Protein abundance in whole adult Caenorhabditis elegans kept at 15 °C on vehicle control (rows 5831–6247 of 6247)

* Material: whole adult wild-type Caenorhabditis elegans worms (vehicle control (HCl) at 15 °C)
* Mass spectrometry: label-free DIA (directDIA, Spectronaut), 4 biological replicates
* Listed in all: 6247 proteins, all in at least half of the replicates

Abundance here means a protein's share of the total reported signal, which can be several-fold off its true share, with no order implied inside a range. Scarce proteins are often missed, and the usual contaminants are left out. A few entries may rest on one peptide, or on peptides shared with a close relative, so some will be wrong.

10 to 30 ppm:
Gene or accession	Name
ash-2	Set1/Ash2 histone methyltransferase complex subunit ash-2
bam-2	Neurexin-related protein bam-2
C05C10.7	
C30G4.4a	TSC22 domain family protein 1-like
C33C12.9	Methyltransferase small domain-containing protein
F11A5.9	Major facilitator superfamily (MFS) profile domain-containing protein
F28C10.3	Protein kinase domain-containing protein
F32A11.2	
F35D11.10	C-type lectin domain-containing protein
F45C12.4	BTB domain-containing protein
F52B11.4	Nematode cuticle collagen N-terminal domain-containing protein
F54C9.6	Mitochondrial chaperone BCS1
F54D8.6	C2H2-type domain-containing protein
F57H12.3	
F58H1.7b	Prohormone-4
fat-3	Delta(6)-fatty-acid desaturase fat-3
ham-3	SWI/SNF chromatin-remodeling accessory subunit 1
K01D12.15	DNA-binding protein
M01E5.2	Mitochondrial ribosome-associated GTPase 2
rbbp-5	Retinoblastoma-binding protein homolog 5
T09F5.9	C-type lectin domain-containing protein
T12D8.1	PHD-type domain-containing protein
tpa-1	Protein kinase C-like 1
W01G7.4	Probable RNA polymerase II nuclear localization protein SLC7A6OS
W04D2.1b	Alpha-actinin, sarcomeric
Y18D10A.1	
Y32F6B.1	Solute carrier organic anion transporter family member
Y41E3.8a	Glycine Rich Secreted Protein
Y49F6C.8	Mediator of RNA polymerase II transcription subunit 21
Y53H1C.1a	Amino acid transporter
Y54G11A.13a	Catalase
Y66D12A.16d	DUF1604 domain-containing protein
Y73B6BL.13	Macrophage migration inhibitory factor
Y92H12BL.4	MTTase N-terminal domain-containing protein
ZK287.2a	STAS domain-containing protein
ZK593.5d	Dynactin subunit 1

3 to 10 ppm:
Gene or accession	Protein name
acox-1.3	Acyl-coenzyme A oxidase acox-1.3
aptf-2	Transcription factor aptf-2
arid-1	AT-rich interactive domain-containing protein arid-1
arl-5	ADP-ribosylation factor-like protein 5
asm-3	Putative sphingomyelin phosphodiesterase asm-3
atg-13	Autophagy-related protein 13 homolog
atg-16.1	Autophagic-related protein 16.1
B0001.3a	DUF4210 domain-containing protein
B0285.3	Uncharacterized protein B0285.3
baz-2	Bromodomain adjacent to zinc finger domain protein 2
best-17	Bestrophin homolog 17
bir-1	Chromosomal passenger complex protein bir-1
C01F1.6	ANK_REP_REGION domain-containing protein
C01G10.10	Probable tRNA N6-adenosine threonylcarbamoyltransferase, mitochondrial
C01G8.6	Remorin_C domain-containing protein
C01H6.9	non-specific serine\/threonine protein kinase
C04A11.3a	Protein kinase domain-containing protein
C04F12.3	Death domain-containing protein
C04F12.5	Activin_recp domain-containing protein
C05D2.10a	WD_REPEATS_REGION domain-containing protein
C06A8.2	snRNA-activating protein complex subunit 1
C06B8.2a	Alpha-1,6-mannosyl-glycoprotein 6-beta-N-acetylglucosaminyltransferase
C06C3.4	Secreted protein
C09E7.8a	RING-type domain-containing protein
C09E8.1a	Sodium-and chloride-dependent glycine transporter 2
C13D9.9	glucuronosyltransferase
C13G5.2	Uncharacterized protein C13G5.2
C14A4.10	Transcription initiation factor TFIID subunit 13
C15C7.2	GRIP domain-containing protein
C18D11.1	
C18E9.9	MARVEL domain-containing protein
C23H4.7	Carboxylic ester hydrolase
C24H12.5a	
C25F9.4	SNF2 N-terminal domain-containing protein
C25H3.6a	TFIIS N-terminal domain-containing protein
C26B9.3	
C27A12.7a	RBR-type E3 ubiquitin transferase
C27B7.4a	Helicase ARIP4
C27C12.3	Serine\/threonine-protein kinase ATR
C27C7.1	SRP40_C domain-containing protein
C28G1.1	UAS domain-containing protein
C30B5.1	
C33G8.4	Inhibitor_I29 domain-containing protein
C36C9.1	J domain-containing protein
C36E6.2	Next to BRCA1 central domain-containing protein
C38C6.6	ShKT domain-containing protein
C39E9.12	SAP domain-containing protein
C42C1.4a	Vps8 domain-containing protein
C43H6.1	
C44B11.4	UPF0506 domain-containing protein
C44C8.1	F-box C protein
C44H4.3	Leucine-rich repeat-containing protein let-4
C45G9.6	Uncharacterized protein C45G9.6
C46F9.1a	MATH domain-containing protein
C46F9.3	MATH domain-containing protein
C46H11.11a	FH1\/FH2 domain-containing protein 3-like
C47E12.5b	Ubiquitin-activating enzyme E1 C-terminal domain-containing protein
C47E12.5c	Ubiquitin-activating enzyme E1 C-terminal domain-containing protein
C49A9.4	Cadherin domain-containing protein
C50H11.1	long-chain-fatty-acid-CoA ligase
C50H2.1a	G-protein coupled receptors family 1 profile domain-containing protein
C52A11.4a	PDZ domain-containing protein
C55A1.6	DUF148 domain-containing protein
C55B6.1a	Glycerol kinase
ced-9	Apoptosis regulator ced-9
ceh-38	Homeobox protein ceh-38
cfap-20	Cilia- and flagella-associated protein 20
cnep-1	CTD nuclear envelope phosphatase 1 homolog
col-49	Cuticle collagen 49
cox-16	Cytochrome c oxidase assembly protein COX16 homolog, mitochondrial
ctn-1	Alpha-catulin
cyb-1	G2/mitotic-specific cyclin-B1
cye-1	G1/S-specific cyclin-E
cyl-1	Cyclin L homolog cyl-1
cyn-8	Peptidyl-prolyl cis-trans isomerase 8
D1007.4	AD domain-containing protein
D1022.1a	UBC core domain-containing protein
daf-3	Smad protein daf-3
daf-4	Cell surface receptor daf-4
dyb-1	Dystrobrevin-1
E03A3.2	ATP-dependent DNA helicase
epg-5	Ectopic P granules protein 5
F01D5.5	ShKT domain-containing protein
F02H6.2	DUF4200 domain-containing protein
F02H6.3a	Dynein regulatory complex protein 10
F07C3.2	UPF0506 domain-containing protein
F07G6.10	Saposin B-type domain-containing protein
F08G2.7	
F09F7.5a	CRIB domain-containing protein
F12F3.1b	BTB domain-containing protein
F13B6.3	PA14 domain-containing protein
F13E9.13	Uncharacterized protein F13E9.13, mitochondrial
F15A4.6	ShKT domain-containing protein
F15D3.6	PRELI\/MSF1 domain-containing protein
F16A11.1a	RING finger and SPRY domain-containing protein 1
F16B12.6	AAA domain-containing protein
F18A1.6a	
F18C5.10	
F18H3.4	Lebercilin domain-containing protein
F20D12.2	PCI domain-containing protein
F22E5.9	Transmembrane protein
F23H11.4a	Rho-GAP domain-containing protein
F25B4.4	Elongator complex protein 6
F26F4.5	Calponin-homology (CH) domain-containing protein
F26F4.9a	Glutaredoxin domain-containing protein
F26H9.2	Phosphatase and actin regulator 2
F29C12.3a	RICTOR_N domain-containing protein
F32A5.5a	Aquaporin
F33G12.2	WD_REPEATS_REGION domain-containing protein
F35B12.4	BPTI\/Kunitz inhibitor domain-containing protein
F35H12.4	PI3K\/PI4K domain-containing protein
F36D3.1	AUDH_Cupin domain-containing protein
F37B1.4	Glutathione S-transferase
F37D6.2c	C2H2-type domain-containing protein
F41E7.1	Cation\/H+ exchanger domain-containing protein
F41H10.4	GRIP domain-containing protein
F42A9.1a	Diacylglycerol kinase
F42G2.4	FTH domain-containing protein
F49E8.1a	Nitrogen permease regulator 2
F49E8.7a	BACK domain-containing protein
F52B11.6	
F52D10.1	Bicarbonate transporter-like transmembrane domain-containing protein
F53C11.5a	USP domain-containing protein
F53C3.13e	Phosphatidic acid phosphatase type 2\/haloperoxidase domain-containing protein
F53H4.1	
F54D5.24	FTH domain-containing protein
F54E7.3d	PDZ domain-containing protein
F55A12.2c	Transmembrane protein
F56D12.6a	FCH domain only protein 2
F57B10.4a	Protein MRVI1
F57C7.1a	Bromo domain-containing protein
fem-1	Sex-determining protein fem-1
figl-1	Fidgetin-like protein 1
gap-2	Ras GTPase-activating protein gap-2
gei-8	Nuclear receptor corepressor 1
gldi-3	Germ layers disorganized gldi-3
glo-4	X-linked retinitis pigmentosa GTPase regulator homolog
gpr-2/gpr-1	G-protein regulator 2
H04J21.3a	Gamma-tubulin complex component
H06O01.2	DNA helicase
H28O16.2	FHA domain-containing protein
his-41	Probable histone H2B 3
his-71/his-72	Histone H3.3 type 1
hpl-1	Chromobox protein homolog hpl-1
K01A2.2a	
K01A6.2a	PDZ domain-containing protein
K01F9.2	
K02A11.1a	ANK_REP_REGION domain-containing protein
K02B7.3a	DUF148 domain-containing protein
K02C4.5	FCH domain-containing protein
K02D7.3a	Nematode cuticle collagen N-terminal domain-containing protein
K02G10.1	Palmitoyltransferase
K04G7.1	Integrase zinc-binding domain-containing protein
K06A1.3	ZP domain-containing protein
K07G5.2	XPA C-terminal domain-containing protein
K08D9.9	FIP (Fungus-Induced Protein) Related
K08E3.7a	E3 ubiquitin-protein ligase parkin
K09A9.6a	Aspartyl\/asparaginy\/proline hydroxylase domain-containing protein
K09E4.2a	Dol-P-Man:Man(5)GlcNAc(2)-PP-Dol alpha-1,3-mannosyltransferase
K09H11.3	Rho-GAP domain-containing protein
K11D2.1a	RCC1 domain-containing protein 1
kbrl-1	NF-kappa-B inhibitor-interacting Ras-like protein
kin-18	Serine/threonine-protein kinase SULU
lat-1	Latrophilin-like protein 1
lem-3	Ankyrin repeat and LEM domain-containing protein 1 homolog
lin-3	Protein lin-3
lin-45	Raf homolog serine/threonine-protein kinase
M116.5	Calponin homology domain-containing protein
M7.3	SAM domain-containing protein
mak-1	MAP kinase-activated protein kinase mak-1
mdt-10	Mediator of RNA polymerase II transcription subunit 10
mdt-19	Mediator of RNA polymerase II transcription subunit 19
meg-2	Protein meg-2
met-2	Histone-lysine N-methyltransferase met-2
mig-10	Abnormal cell migration protein 10
msp-152	Major sperm protein 152
mtm-3	Phosphatidylinositol-3,5-bisphosphate 3-phosphatase MTMR3
nfi-1	Nuclear factor I family protein
nfki-1	ANK repeat-containing protein nipk-1
nhr-35	Nuclear hormone receptor family member nhr-35
nstp-10	GDP-fucose transporter
pigk-1	Putative GPI-anchor transamidase
pqe-1	Putative RNA exonuclease pqe-1
ptc-3	Protein patched homolog 3
pxn-2	Peroxidasin homolog pxn-2
R02F2.8	Amino acid transporter transmembrane domain-containing protein
R04D3.2	
R06F6.8	Guanine nucleotide exchange factor subunit R06F6.8
R07B7.10	SLC (SoLute Carrier) homolog
R07B7.2a	PUM-HD domain-containing protein
R07B7.8	Lipase_GDSL domain-containing protein
R07E4.5	VWFA domain-containing protein
R07G3.7	Uncharacterized protein R07G3.7
R08D7.4	Uncharacterized protein R08D7.4
R10E11.6	Uncharacterized protein R10E11.6
R11D1.1a	WD_REPEATS_REGION domain-containing protein
R12B2.2	Golgin-45
R13A5.10	CMP\/dCMP-type deaminase domain-containing protein
R74.5a	RRM domain-containing protein
rnf-5	E3 ubiquitin ligase rnf-5
rtel-1	Regulator of telomere elongation helicase 1 homolog
sas-6	Spindle assembly abnormal protein 6
sinh-1	Stress-activated map kinase-interacting protein 1 homolog
ska-1	SKA complex subunit 1
sma-9	Transcription factor sma-9
smg-1	Serine/threonine-protein kinase smg-1
smim-14	Small integral membrane protein 14
sos-1	Son of sevenless homolog
sphk-1	Sphingosine kinase 1
sta-2	Signal transducer and activator of transcription b
sumv-2	Protein sumv-2
T01G5.1	Protein kinase domain-containing protein
T02C12.3	General transcription factor 3C polypeptide 5
T02G5.12	Major facilitator superfamily (MFS) profile domain-containing protein
T04A8.9	J domain-containing protein
T04C9.6a	Moesin\/ezrin\/radixin homolog 1
T08A11.1	DEP domain-containing protein
T08B1.6	Long-chain-fatty-acid--CoA ligase
T08D10.3	CARD domain-containing protein
T10E9.1	F-box domain-containing protein
T11G6.5a	SET domain-containing protein
T12A7.5	
T12B3.4a	MOB kinase activator-like 3
T12B5.15	Secreted protein
T12E12.2	Chromo domain-containing protein
T12G3.2a	Protein kinase domain-containing protein
T16H12.3	Uncharacterized protein T16H12.3
T17A3.13	ZZ-type domain-containing protein
T19E7.6	SCP2_2 domain-containing protein
T19H12.10	glucuronosyltransferase
T21E3.3	EGF-like domain-containing protein
T23B12.1	PHD-type domain-containing protein
T23B12.6	BTB domain-containing protein
T23C6.4	Caprin-1_dimer domain-containing protein
T24D1.2	RING-type domain-containing protein
T26A8.1	
T28A11.25	DUF19 domain-containing protein
toca-2	Transducer of Cdc42-dependent actin assembly protein 2 homolog
tofu-1	Schlafen-like protein 1
top-3A	DNA topoisomerase 3
trpa-1	Transient receptor potential cation channel subfamily A member 1 homolog
tsp-15	Tetraspanin-15
tyr-1	Putative tyrosinase-like protein tyr-1
unc-104	Kinesin-like protein unc-104
VF11C1L.1a	1-phosphatidylinositol-3-phosphate 5-kinase
vglu-3	Potential vesicular glutamate transporter vglu-3
vps-54	Vacuolar protein sorting-associated protein 54
W01A8.5	
W01A8.8a	DUF19 domain-containing protein
W02G9.5a	Endonuclease\/exonuclease\/phosphatase domain-containing protein
W04A4.5	
W06D11.1	
W08A12.4	
W09G12.7	EF-hand domain-containing protein
W09G3.2	Macrophage erythroblast attacher
wee-1.3	Membrane-associated tyrosine- and threonine-specific cdc2-inhibitory kinase wee-1.3
Y110A2AL.3	CC domain-containing protein
Y111B2A.24	C2 domain-containing protein
Y24F12A.1a	Deoxyribonuclease TATDN2
Y32F6A.1	SET domain-containing protein
Y34D9A.4	Protein regulator of cytokinesis 1
Y38F2AR.5a	
Y39A3CL.6	Platelet-derived growth factor (PDGF) family profile domain-containing protein
Y39B6A.5a	Secreted protein
Y40H7A.10	Cathepsin L-like proteinase
Y42G9A.4b	Mevalonate kinase
Y43F4B.9a	WD_REPEATS_REGION domain-containing protein
Y45F3A.2	Ras-related protein Rab-30
Y46G5A.18a	R3H-associated N-terminal domain-containing protein
Y46G5A.1a	Rab-GAP TBC domain-containing protein
Y47G6A.24a	
Y47G6A.25	
Y48E1C.4a	SnoaL-like domain-containing protein
Y48G1C.12	Anaphase-promoting complex subunit 10
Y50D4B.1a	PB1 domain-containing protein
Y50E8A.16	
Y51A2D.14	
Y51H7C.13a	CC domain-containing protein
Y52B11A.10	MI domain-containing protein
Y54F10BM.1	PPM-type phosphatase domain-containing protein
Y57G11C.40	DUF19 domain-containing protein
Y57G11C.45a	
Y60A3A.14	UDP-N-acetylglucosamine--dolichyl-phosphate N-acetylglucosaminephosphotransferase
Y61A9LA.3a	C2H2-type domain-containing protein
Y65B4BL.4	Dolichyl-phosphate-mannose--protein mannosyltransferase
Y69A2AR.22	SCP domain-containing protein
Y69H2.3k	Follistatin-like domain-containing protein
Y6B3B.5a	Inositol monophosphatase 3
Y6D1A.1	Ribonuclease H
Y71F9AL.10a	RING-type domain-containing protein
Y71H2AM.20b	peptidylprolyl isomerase
Y73B6A.4	DNA\/RNA-binding domain-containing protein
Y73B6BR.1a	
Y95B8A.11a	FBD domain-containing protein
ZC373.4	Protein kinase domain-containing protein
ZK1127.3	
ZK1320.12a	Transcription initiation factor TFIID subunit 8
ZK287.7	RNA_ligase domain-containing protein
ZK418.8	K Homology domain-containing protein
ZK546.11	
ZK550.4	HTH TFE\/IIEalpha-type domain-containing protein
ZK616.3a	CHCH domain-containing protein
zyg-11	Early embryogenesis protein zyg-11

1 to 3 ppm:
Gene or accession	Name
akt-2	Serine/threonine-protein kinase akt-2
bli-3	Dual oxidase 1
C06B3.6	DUF3444 domain-containing protein
C13F10.5	SAYSvFN domain-containing protein
C16B8.3	Annexin A7
C16C10.1	Uncharacterized mitochondrial carrier C16C10.1
C24B9.9	
C32E8.8	SSD domain-containing protein
C36A4.6	Cytochrome P450
C43E11.3a	Histone-lysine N-methyltransferase
catp-6	Probable cation-transporting ATPase catp-6
cpx-1	Putative complexin-1
crn-7	Cell-death-related nuclease 7
cul-6	Cullin-6
E01B7.2	
ess-2	Splicing factor ESS-2
F13H10.3	Sodium-coupled neutral amino acid transporter 9 homolog
F31E8.4	Copper transport protein
F35A5.1	Titin-like
F35D11.3	Uncharacterized membrane protein F35D11.3
F38A5.22	TransThyretin-Related family domain
F41B5.2	CYtochrome P450 family
F41C3.8a	MARVEL domain-containing protein
F46G11.3	Protein kinase domain-containing protein
F55C5.1	MSP domain-containing protein
F56C11.3	Sulfhydryl oxidase
F58B6.1	Fungal lipase-like domain-containing protein
glc-2	Glutamate-gated chloride channel subunit beta
grk-1	G protein-coupled receptor kinase 1
hal-3	Uncharacterized protein hal-3
inx-3	Innexin-3
JC8.13a	SAC3\/GANP\/THP3 conserved domain-containing protein
K03H1.7	Ovule protein
K08H10.1a	Plant Late Embryo Abundant (LEA) related
mua-3	Transmembrane cell adhesion receptor mua-3
nhr-12	Nuclear hormone receptor family member nhr-12
R05D8.7	DeHydrogenases, Short chain
R10D12.13a	CCD97-like C-terminal domain-containing protein
T05E7.3	WASH complex subunit strumpellin
T10H9.3	t-SNARE coiled-coil homology domain-containing protein
T25G12.6	VWFA domain-containing protein
tipn-1	Protein TIPIN homolog
unc-62	Homeobox protein unc-62
W01F3.3a	Papilin
Y106G6H.12a	Ubiquitin carboxyl-terminal hydrolase
Y18D10A.23	Amino acid transporter transmembrane domain-containing protein
Y39A1C.2	HECT-type E3 ubiquitin transferase
Y55F3C.3a	BTB domain-containing protein
ZK484.4	Treslin_N domain-containing protein

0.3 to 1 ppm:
Id	Description
aat-6	Amino acid transporter protein 6
F10G8.7	ERCC1-like central domain-containing protein
F13G3.7a	SLC (SoLute Carrier) homolog
F35F10.6	DUF2470 domain-containing protein
F41G4.8	
R07E4.1a	Fibronectin type-III domain-containing protein
R107.6b	TOG domain-containing protein
T05A8.3	
T22A3.5a	DRBM domain-containing protein
W05F2.4a	E3 ubiquitin-protein ligase TRIP12
W05H12.1	Activin_recp domain-containing protein
Y37E11B.3a	BLOC-1-related complex subunit 6 C-terminal helix domain-containing protein
Y38C1AA.12a	
ZC404.9	Mitogen-activated protein kinase kinase kinase kinase 3

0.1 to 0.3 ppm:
Gene or accession	Protein
C06A6.2a	MADF domain-containing protein
F28G4.1	Cytochrome P450
K11D12.11	BPTI\/Kunitz inhibitor domain-containing protein
pop-1	Protein pop-1
Y105E8A.21a	C2H2-type domain-containing protein
Y105E8A.26a	Tight junction protein ZO-1
Y116A8C.10b	Rab-like protein 3

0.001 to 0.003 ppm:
Gene or accession	Name
C54H2.1a	C2 NT-type domain-containing protein
set-17	Histone-lysine N-methyltransferase set-17
ttll-4	Tubulin polyglutamylase ttll-4
ZK418.4	

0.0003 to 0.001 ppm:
Gene or accession	Description
F30F8.1	RING-type domain-containing protein
H19N07.4a	O-acyltransferase
T05E7.5	
Y17G9B.9	